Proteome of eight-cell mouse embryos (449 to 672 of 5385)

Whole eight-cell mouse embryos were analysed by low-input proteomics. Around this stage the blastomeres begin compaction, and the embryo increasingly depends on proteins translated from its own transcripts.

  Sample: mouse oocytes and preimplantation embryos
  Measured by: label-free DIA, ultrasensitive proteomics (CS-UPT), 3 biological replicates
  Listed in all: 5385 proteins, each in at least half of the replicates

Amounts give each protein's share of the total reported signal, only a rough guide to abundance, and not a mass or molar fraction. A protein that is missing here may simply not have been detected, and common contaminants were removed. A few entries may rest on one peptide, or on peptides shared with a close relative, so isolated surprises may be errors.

449. Anp32a, Acidic leucine-rich nuclear phosphoprotein 32 family member A [O35381]; 0.035%
450. Pitrm1, Presequence protease, mitochondrial [Q8K411]; 0.035%
451. Arpc4, Actin-related protein 2/3 complex subunit 4 [P59999]; 0.035%
452. Copg1, Coatomer subunit gamma-1 [Q9QZE5]; 0.035%
453. Rps8, Small ribosomal subunit protein eS8 [P62242]; 0.034%
454. Ddx39b, Spliceosome RNA helicase Ddx39b [Q9Z1N5]; 0.034%
455. Ppp1r8, Nuclear inhibitor of protein phosphatase 1 [Q8R3G1]; 0.034%
456. Txnrd1, Thioredoxin reductase 1, cytoplasmic [Q9JMH6]; 0.034%
457. Usp5, Ubiquitin carboxyl-terminal hydrolase 5 [P56399]; 0.034%
458. Rtcb, RNA-splicing ligase RtcB homolog [Q99LF4]; 0.034%
459. Gys1, Glycogen [starch] synthase, muscle [Q9Z1E4]; 0.034%
460. Nme1, Nucleoside diphosphate kinase A [P15532]; 0.034%
461. Hadha, Trifunctional enzyme subunit alpha, mitochondrial [Q8BMS1]; 0.034%
462. Pgd, 6-phosphogluconate dehydrogenase, decarboxylating [Q9DCD0]; 0.034%
463. Strn, Striatin [O55106]; 0.034%
464. Acot8, Acyl-coenzyme A thioesterase 8 [P58137]; 0.034%
465. Pgam5, Serine/threonine-protein phosphatase PGAM5, mitochondrial [Q8BX10]; 0.034%
466. Ubxn1, UBX domain-containing protein 1 [Q922Y1]; 0.034%
467. Ruvbl1, RuvB-like 1 [P60122]; 0.034%
468. Dppa3, Developmental pluripotency-associated protein 3 [Q8QZY3]; 0.034%
469. Pcbp2, Poly(rC)-binding protein 2 [Q61990]; 0.034%
470. Eif4a3, Eukaryotic initiation factor 4A-III [Q91VC3]; 0.034%
471. Srsf7, Serine/arginine-rich splicing factor 7 [Q8BL97]; 0.034%
472. Ap1b1, AP-1 complex subunit beta-1 [O35643]; 0.034%
473. Paics, Bifunctional phosphoribosylaminoimidazole carboxylase/phosphoribosylaminoimidazole succinocarboxamide synthetase [Q9DCL9]; 0.033%
474. Eif3c, Eukaryotic translation initiation factor 3 subunit C [Q8R1B4]; 0.033%
475. Astl, Astacin-like metalloendopeptidase [Q6HA09]; 0.033%
476. Abcf1, ATP-binding cassette sub-family F member 1 [Q6P542]; 0.033%
477. Nln, Neurolysin, mitochondrial [Q91YP2]; 0.033%
478. Plac8, Placenta-specific gene 8 protein [Q9JI48]; 0.033%
479. Sec31a, Protein transport protein Sec31A [Q3UPL0]; 0.033%
480. Prrc2c, Protein PRRC2C [Q3TLH4]; 0.033%
481. Rpl24, Large ribosomal subunit protein eL24 [Q8BP67]; 0.033%
482. Tpmt, Thiopurine S-methyltransferase [O55060]; 0.033%
483. Rpl18a, Large ribosomal subunit protein eL20 [P62717]; 0.033%
484. Ipo5, Importin-5 [Q8BKC5]; 0.033%
485. Aco1, Cytoplasmic aconitate hydratase [P28271]; 0.033%
486. Sdhb, Succinate dehydrogenase [ubiquinone] iron-sulfur subunit, mitochondrial [Q9CQA3]; 0.033%
487. Btf3l4, Transcription factor BTF3 homolog 4 [Q9CQH7]; 0.032%
488. Ppp1r7, Protein phosphatase 1 regulatory subunit 7 [Q3UM45]; 0.032%
489. Dnaaf5, Dynein axonemal assembly factor 5 [B9EJR8]; 0.032%
490. Samm50, Sorting and assembly machinery component 50 homolog [Q8BGH2]; 0.032%
491. Naalad2, N-acetylated-alpha-linked acidic dipeptidase 2 [Q9CZR2]; 0.032%
492. Vamp7, Vesicle-associated membrane protein 7 [P70280]; 0.032%
493. Cct5, T-complex protein 1 subunit epsilon [P80316]; 0.032%
494. Nolc1, Nucleolar and coiled-body phosphoprotein 1 [E9Q5C9]; 0.032%
495. Tufm, Elongation factor Tu, mitochondrial [Q8BFR5]; 0.032%
496. Rab27b, Ras-related protein Rab-27B [Q99P58]; 0.032%
497. Dhx9, ATP-dependent RNA helicase A [O70133]; 0.032%
498. Ccdc6, Coiled-coil domain-containing protein 6 [D3YZP9]; 0.032%
499. Dnaja4, DnaJ homolog subfamily A member 4 [Q9JMC3]; 0.032%
500. Rpl13a, Large ribosomal subunit protein uL13 [P19253]; 0.032%
501. Larp4, La-related protein 4 [Q8BWW4]; 0.032%
502. Ddi2, Protein DDI1 homolog 2 [A2ADY9]; 0.032%
503. Mfge8, Lactadherin [P21956]; 0.032%
504. Cdk1, Cyclin-dependent kinase 1 [P11440]; 0.032%
505. Lyplal1, Lysophospholipase-like protein 1 [Q3UFF7]; 0.031%
506. Cul4b, Cullin-4B [A2A432]; 0.031%
507. Fbxo15, F-box only protein 15 [Q9QZN0]; 0.031%
508. Ube2n, Ubiquitin-conjugating enzyme E2 N [P61089]; 0.031%
509. Atg16l1, Autophagy-related protein 16-1 [Q8C0J2]; 0.031%
510. Uba2, SUMO-activating enzyme subunit 2 [Q9Z1F9]; 0.031%
511. Etfb, Electron transfer flavoprotein subunit beta [Q9DCW4]; 0.031%
512. Rpap1, RNA polymerase II-associated protein 1 [Q80TE0]; 0.031%
513. Hars1, Histidine--tRNA ligase, cytoplasmic [Q61035]; 0.031%
514. Gars1, Glycine--tRNA ligase [Q9CZD3]; 0.03%
515. Rpl34, Large ribosomal subunit protein eL34 [Q9D1R9]; 0.03%
516. Mapk3, Mitogen-activated protein kinase 3 [Q63844]; 0.03%
517. Trim43a, Tripartite motif-containing protein 43A [Q3TL54]; 0.03%
518. Khsrp, Far upstream element-binding protein 2 [Q3U0V1]; 0.03%
519. Cdv3, Protein CDV3 [Q4VAA2]; 0.03%
520. Ola1, Obg-like ATPase 1 [Q9CZ30]; 0.03%
521. Jpt2, Jupiter microtubule associated homolog 2 [Q6PGH2]; 0.03%
522. Pdxdc1, Pyridoxal-dependent decarboxylase domain-containing protein 1 [Q99K01]; 0.03%
523. Eif2b5, Translation initiation factor eIF2B subunit epsilon [Q8CHW4]; 0.03%
524. Farsb, Phenylalanine--tRNA ligase beta subunit [Q9WUA2]; 0.03%
525. Rps26, Small ribosomal subunit protein eS26 [P62855]; 0.03%
526. Nup93, Nuclear pore complex protein Nup93 [Q8BJ71]; 0.03%
527. Igbp1, Immunoglobulin-binding protein 1 [Q61249]; 0.03%
528. Rbbp4, Histone-binding protein RBBP4 [Q60972]; 0.03%
529. Bola2, BolA-like protein 2 [Q8BGS2]; 0.03%
530. Rpl10l, Large ribosomal subunit protein uL16-like [P86048]; 0.03%
531. Syncrip, Heterogeneous nuclear ribonucleoprotein Q [Q7TMK9]; 0.03%
532. Rmdn3, Regulator of microtubule dynamics protein 3 [Q3UJU9]; 0.03%
533. Rpl21, Large ribosomal subunit protein eL21 [O09167]; 0.03%
534. Hmgb2, High mobility group protein B2 [P30681]; 0.03%
535. Nexn, Nexilin [Q7TPW1]; 0.03%
536. Myh11, Myosin-11 [O08638]; 0.029%
537. Tmed10, Transmembrane emp24 domain-containing protein 10 [Q9D1D4]; 0.029%
538. Usp9x, Ubiquitin carboxyl-terminal hydrolase 9X [P70398]; 0.029%
539. Rps13, Small ribosomal subunit protein uS15 [P62301]; 0.029%
540. Rab3gap2, Rab3 GTPase-activating protein non-catalytic subunit [Q8BMG7]; 0.029%
541. Lamtor4, Ragulator complex protein LAMTOR4 [Q8CF66]; 0.029%
542. Mocs3, Adenylyltransferase and sulfurtransferase MOCS3 [A2BDX3]; 0.029%
543. Aldh6a1, Methylmalonate-semialdehyde/malonate-semialdehyde dehydrogenase [acylating], mitochondrial [Q9EQ20]; 0.029%
544. Eif4e3, Eukaryotic translation initiation factor 4E type 3 [Q9DBB5]; 0.029%
545. Glul, Glutamine synthetase [P15105]; 0.029%
546. Gk, Glycerol kinase [Q64516]; 0.028%
547. Zfp57, Zinc finger protein 57 [Q8C6P8]; 0.028%
548. Hnrnpm, Heterogeneous nuclear ribonucleoprotein M [Q9D0E1]; 0.028%
549. Rsl1d1, Ribosomal L1 domain-containing protein 1 [Q8BVY0]; 0.028%
550. Rpn1, Dolichyl-diphosphooligosaccharide--protein glycosyltransferase subunit 1 [Q91YQ5]; 0.028%
551. Vma22, Vacuolar ATPase assembly protein VMA22 [Q8VE99]; 0.028%
552. Eif4e, Eukaryotic translation initiation factor 4E [P63073]; 0.028%
553. Usp7, Ubiquitin carboxyl-terminal hydrolase 7 [Q6A4J8]; 0.028%
554. Polr2d, DNA-directed RNA polymerase II subunit RPB4 [Q9D7M8]; 0.028%
555. Psma3, Proteasome subunit alpha type-3 [O70435]; 0.028%
556. Ap1m1, AP-1 complex subunit mu-1 [P35585]; 0.028%
557. Cars1, Cysteine--tRNA ligase, cytoplasmic [Q9ER72]; 0.027%
558. Gstt2, Glutathione S-transferase theta-2 [Q61133]; 0.027%
559. Rps2, Small ribosomal subunit protein uS5 [P25444]; 0.027%
560. Lrrc59, Leucine-rich repeat-containing protein 59 [Q922Q8]; 0.027%
561. Pccb, Propionyl-CoA carboxylase beta chain, mitochondrial [Q99MN9]; 0.027%
562. Etf1, Eukaryotic peptide chain release factor subunit 1 [Q8BWY3]; 0.027%
563. Slc12a9, Solute carrier family 12 member 9 [Q99MR3]; 0.027%
564. Dnajc7, DnaJ homolog subfamily C member 7 [Q9QYI3]; 0.027%
565. Ppp2r1b, Serine/threonine-protein phosphatase 2A 65 kDa regulatory subunit A beta isoform [Q7TNP2]; 0.027%
566. Dnaja3, DnaJ homolog subfamily A member 3, mitochondrial [Q99M87]; 0.027%
567. Fkbp2, Peptidyl-prolyl cis-trans isomerase FKBP2 [P45878]; 0.027%
568. Cyc1, Cytochrome c1, heme protein, mitochondrial [Q9D0M3]; 0.027%
569. Scfd1, Sec1 family domain-containing protein 1 [Q8BRF7]; 0.027%
570. Mthfd1l, Monofunctional C1-tetrahydrofolate synthase, mitochondrial [Q3V3R1]; 0.027%
571. Rcc2, Protein RCC2 [Q8BK67]; 0.027%
572. Krt8, Keratin, type II cytoskeletal 8 [P11679]; 0.027%
573. Got1, Aspartate aminotransferase, cytoplasmic [P05201]; 0.027%
574. Actr2, Actin-related protein 2 [P61161]; 0.027%
575. Ovgp1, Oviduct-specific glycoprotein [Q62010]; 0.027%
576. Mapk1, Mitogen-activated protein kinase 1 [P63085]; 0.027%
577. Serbp1, SERPINE1 mRNA-binding protein 1 [Q9CY58]; 0.026%
578. Dsp, Desmoplakin [E9Q557]; 0.026%
579. Atp5me, ATP synthase F(0) complex subunit e, mitochondrial [Q06185]; 0.026%
580. Sdha, Succinate dehydrogenase [ubiquinone] flavoprotein subunit, mitochondrial [Q8K2B3]; 0.026%
581. Pdia4, Protein disulfide-isomerase A4 [P08003]; 0.026%
582. Ptbp1, Polypyrimidine tract-binding protein 1 [P17225]; 0.026%
583. Rbmxl1, RNA binding motif protein, X-linked-like-1 [Q91VM5]; 0.026%
584. Usp14, Ubiquitin carboxyl-terminal hydrolase 14 [Q9JMA1]; 0.026%
585. Cand2, Cullin-associated NEDD8-dissociated protein 2 [Q6ZQ73]; 0.026%
586. Atp5pb, ATP synthase peripheral stalk subunit b, mitochondrial [Q9CQQ7]; 0.026%
587. Hspa4l, Heat shock 70 kDa protein 4L [P48722]; 0.026%
588. Atad1, Outer mitochondrial transmembrane helix translocase [Q9D5T0]; 0.026%
589. Copg2, Coatomer subunit gamma-2 [Q9QXK3]; 0.026%
590. Armc10, Armadillo repeat-containing protein 10 [Q9D0L7]; 0.026%
591. Metap2, Methionine aminopeptidase 2 [O08663]; 0.026%
592. Hnrnpab, Heterogeneous nuclear ribonucleoprotein A/B [Q99020]; 0.026%
593. Cdk5, Cyclin-dependent kinase 5 [P49615]; 0.026%
594. Rps20, Small ribosomal subunit protein uS10 [P60867]; 0.026%
595. Rap1a, Ras-related protein Rap-1A [P62835]; 0.026%
596. Ube2k, Ubiquitin-conjugating enzyme E2 K [P61087]; 0.026%
597. Acsl1, Long-chain-fatty-acid--CoA ligase 1 [P41216]; 0.026%
598. Cept1, Choline/ethanolaminephosphotransferase 1 [Q8BGS7]; 0.026%
599. Adprh, ADP-ribosylhydrolase ARH1 [P54923]; 0.026%
600. Vbp1, Prefoldin subunit 3 [P61759]; 0.026%
601. Preb, Guanine nucleotide-exchange factor SEC12 [Q9WUQ2]; 0.026%
602. Actn4, Alpha-actinin-4 [P57780]; 0.026%
603. Rab1a, Ras-related protein Rab-1A [P62821]; 0.026%
604. Arl3, ADP-ribosylation factor-like protein 3 [Q9WUL7]; 0.026%
605. Rab1b, Ras-related protein Rab-1B [Q9D1G1]; 0.026%
606. Pgm2l1, Glucose 1,6-bisphosphate synthase [Q8CAA7]; 0.025%
607. Arpc3, Actin-related protein 2/3 complex subunit 3 [Q9JM76]; 0.025%
608. Letm1, Mitochondrial proton/calcium exchanger protein [Q9Z2I0]; 0.025%
609. Pfn1, Profilin-1 [P62962]; 0.025%
610. Syt5, Synaptotagmin-5 [Q9R0N5]; 0.025%
611. Spry4, Protein sprouty homolog 4 [Q9WTP2]; 0.025%
612. Set, Protein SET [Q9EQU5]; 0.025%
613. Rab5b, Ras-related protein Rab-5B [P61021]; 0.025%
614. Rraga, Ras-related GTP-binding protein A [Q80X95]; 0.025%
615. Supt6h, Transcription elongation factor SPT6 [Q62383]; 0.025%
616. Sars1, Serine--tRNA ligase, cytoplasmic [P26638]; 0.025%
617. Fam162a, Protein FAM162A [Q9D6U8]; 0.025%
618. Glmn, Glomulin [Q8BZM1]; 0.025%
619. Pcbd1, Pterin-4-alpha-carbinolamine dehydratase [P61458]; 0.025%
620. Mcm6, DNA replication licensing factor MCM6 [P97311]; 0.025%
621. Lsm1, U6 snRNA-associated Sm-like protein LSm1 [Q8VC85]; 0.025%
622. Slc25a4, ADP/ATP translocase 1 [P48962]; 0.025%
623. Eif2a, Eukaryotic translation initiation factor 2A [Q8BJW6]; 0.025%
624. Clpb, Mitochondrial disaggregase [Q60649]; 0.025%
625. Eif2b4, Translation initiation factor eIF2B subunit delta [Q61749]; 0.025%
626. Ndufs1, NADH-ubiquinone oxidoreductase 75 kDa subunit, mitochondrial [Q91VD9]; 0.025%
627. Cep76, Centrosomal protein of 76 kDa [Q0VEJ0]; 0.025%, detected in 2 of 3
628. Ppm1b, Protein phosphatase 1B [P36993]; 0.025%
629. Sucla2, Succinate--CoA ligase [ADP-forming] subunit beta, mitochondrial [Q9Z2I9]; 0.025%
630. Copb1, Coatomer subunit beta [Q9JIF7]; 0.025%
631. Cops2, COP9 signalosome complex subunit 2 [P61202]; 0.025%
632. Ap2m1, AP-2 complex subunit mu [P84091]; 0.024%
633. Tigar, Fructose-2,6-bisphosphatase TIGAR [Q8BZA9]; 0.024%
634. H1-5, Histone H1.5 [P43276]; 0.024%
635. Lyrm4, LYR motif-containing protein 4 [Q8K215]; 0.024%
636. Pfn2, Profilin-2 [Q9JJV2]; 0.024%
637. Snd1, Staphylococcal nuclease domain-containing protein 1 [Q78PY7]; 0.024%
638. Mtco2, Cytochrome c oxidase subunit 2 [P00405]; 0.024%
639. Pank3, Pantothenate kinase 3 [Q8R2W9]; 0.024%
640. Aars1, Alanine--tRNA ligase, cytoplasmic [Q8BGQ7]; 0.024%
641. Tcea3, Transcription elongation factor A protein 3 [P23881]; 0.024%, detected in 2 of 3
642. Stub1, E3 ubiquitin-protein ligase CHIP [Q9WUD1]; 0.024%
643. Tln1, Talin-1 [P26039]; 0.024%
644. Uso1, General vesicular transport factor p115 [Q9Z1Z0]; 0.024%
645. Hnrnpl, Heterogeneous nuclear ribonucleoprotein L [Q8R081]; 0.024%
646. Rab2a, Ras-related protein Rab-2A [P53994]; 0.024%
647. Aldh16a1, Aldehyde dehydrogenase family 16 member A1 [Q571I9]; 0.024%
648. Rab5a, Ras-related protein Rab-5A [Q9CQD1]; 0.024%
649. Ddx6, Probable ATP-dependent RNA helicase DDX6 [P54823]; 0.024%
650. Plxnb2, Plexin-B2 [B2RXS4]; 0.024%
651. Hnrnph1, Heterogeneous nuclear ribonucleoprotein H [O35737]; 0.024%
652. Gspt2, Eukaryotic peptide chain release factor GTP-binding subunit ERF3B [Q149F3]; 0.024%
653. Eif1ax, Eukaryotic translation initiation factor 1A, X-chromosomal [Q8BMJ3]; 0.024%
654. Pld1, Phospholipase D1 [Q9Z280]; 0.024%
655. Micu1, Calcium uptake protein 1, mitochondrial [Q8VCX5]; 0.024%
656. Map1lc3a, Microtubule-associated protein 1 light chain 3 alpha [Q91VR7]; 0.024%
657. Gdf9, Growth/differentiation factor 9 [Q07105]; 0.024%
658. Pgp, Glycerol-3-phosphate phosphatase [Q8CHP8]; 0.024%
659. Cad, Multifunctional protein CAD [B2RQC6]; 0.024%
660. H3-5/H3-3a, Histone H3.3C [P02301]; 0.023%
661. Pik3r4, Phosphoinositide 3-kinase regulatory subunit 4 [Q8VD65]; 0.023%
662. Snx3, Sorting nexin-3 [O70492]; 0.023%
663. Top1, DNA topoisomerase 1 [Q04750]; 0.023%
664. Smc1a, Structural maintenance of chromosomes protein 1A [Q9CU62]; 0.023%
665. Timm44, Mitochondrial import inner membrane translocase subunit TIM44 [O35857]; 0.023%
666. Capn1, Calpain-1 catalytic subunit [O35350]; 0.023%
667. Mat2b, Methionine adenosyltransferase 2 subunit beta [Q99LB6]; 0.023%
668. Psmb4, Proteasome subunit beta type-4 [P99026]; 0.023%
669. Ssrp1, FACT complex subunit SSRP1 [Q08943]; 0.023%
670. Tpp2, Tripeptidyl-peptidase 2 [Q64514]; 0.023%
671. Mtmr7, Phosphatidylinositol-3-phosphate phosphatase MTMR7 [Q9Z2C9]; 0.023%
672. Gstp1, Glutathione S-transferase P 1 [P19157]; 0.023%